MGA MAX dimerization protein MGA, Gallus gallus

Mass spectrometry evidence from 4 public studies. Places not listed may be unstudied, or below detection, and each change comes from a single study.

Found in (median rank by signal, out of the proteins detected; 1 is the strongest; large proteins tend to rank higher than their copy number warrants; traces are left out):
• bursa of Fabricius (Gallus gallus with Reticuloendotheliosis virus)	no. 2300 of 5600 (1 study)
• midbrain	no. 3300 of 5800 (1 study)

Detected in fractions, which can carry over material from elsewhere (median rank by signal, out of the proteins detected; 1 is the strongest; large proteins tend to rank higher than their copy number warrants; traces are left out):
• DT40 cells, chromatin	no. 710 of 4200 (1 study)

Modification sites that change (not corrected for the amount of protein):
• S2853 phosphorylation (A0A3Q2U217): 4 h incubation at 37.8 °C vs diapause [chicken embryos (blastoderm)]: 1.6x higher (n=3)